**Plasmodium falciparum PF3D7_1134300 – Uncharacterized protein [Q8II21]**

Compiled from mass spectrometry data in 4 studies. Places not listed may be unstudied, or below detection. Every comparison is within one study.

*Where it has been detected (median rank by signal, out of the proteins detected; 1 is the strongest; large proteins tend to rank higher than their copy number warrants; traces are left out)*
• cultured cells	rank 2500 of 4200 (1 study)
• gametocytes	rank 2600 of 4300 (1 study)

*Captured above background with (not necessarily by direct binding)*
• streptavidin pull-downs from Plasmodium falciparum PfPhIL1-BirA-GFP blood-stage parasites vs streptavidin pull-downs from Plasmodium falciparum 3D7 blood-stage parasites; PhIL1-BirA-GFP with biotin vs wild-type 3D7 with biotin: 9.9× (n=2)
• streptavidin pull-downs from Plasmodium falciparum 3D7-iGP stage III gametocytes grown in human erythrocytes; SPM3-BirA*-GFP pull-down vs parental control pull-down: 2× (n=3)
• click-chemistry pull-downs of alkylated proteins from Plasmodium falciparum-infected human red blood cells; OZ727 probe (1 h) vs DMSO: 820× (n=6)
• click-chemistry pull-downs of alkylated proteins from Plasmodium falciparum-infected human red blood cells; OZ747 probe (1 h) vs DMSO: 1100× (n=5)